VWA8 von Willebrand factor A domain containing 8, Gallus gallus [F1NXF1]

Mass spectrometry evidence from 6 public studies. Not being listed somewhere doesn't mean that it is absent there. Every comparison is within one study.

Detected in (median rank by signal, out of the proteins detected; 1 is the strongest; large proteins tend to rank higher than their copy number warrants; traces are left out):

liver	rank 600 of 3300 (2 studies, 590 to 600)
DT40 cells	rank 1700 of 5100 (2 studies, 860 to 2500)
bursa of Fabricius (Gallus gallus with Reticuloendotheliosis virus)	rank 3000 of 5600 (1 study)

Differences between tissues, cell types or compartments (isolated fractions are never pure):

Gallus gallus embryo cells | migrasomes (trypsin) vs cell body | 1.7-fold higher (n=2)